Title: Formyltetrahydrofolate deformylase (purU2) in Pseudomonas aeruginosa

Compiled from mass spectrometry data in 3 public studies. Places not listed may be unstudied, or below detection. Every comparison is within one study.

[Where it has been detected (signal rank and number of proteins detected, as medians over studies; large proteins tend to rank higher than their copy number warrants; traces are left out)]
- pellicle biofilm | #1000 of 1800 (1 study)
- cultured cells | #2300 of 4100 (3 studies, 1500 to 2700)

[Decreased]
- Pseudomonas aeruginosa UCBPP-PA14 cells in MOPS minimal medium | nutrient-replete growth vs 48 h nitrogen starvation | 9.2x (n=4)